Small molecules identified in cooked chicken from the Amazon region

A cooked chicken dish, collected as part of a survey of foods eaten along an urbanization gradient, was extracted in ethanol. The extract was profiled by reversed-phase liquid chromatography with tandem mass spectrometry in positive ion mode. Compounds were named by matching fragment spectra to reference libraries, so only a small share of the food's chemistry is captured.

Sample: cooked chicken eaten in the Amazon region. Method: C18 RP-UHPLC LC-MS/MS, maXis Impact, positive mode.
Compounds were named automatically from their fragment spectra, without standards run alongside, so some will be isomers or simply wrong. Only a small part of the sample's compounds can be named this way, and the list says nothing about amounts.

* Anserine
* Phenylalanine
* Tryptophan

Anserine, a histidine-containing dipeptide that is abundant in bird skeletal muscle, fits a chicken sample. The aromatic amino acids phenylalanine and tryptophan are common to any protein-rich food.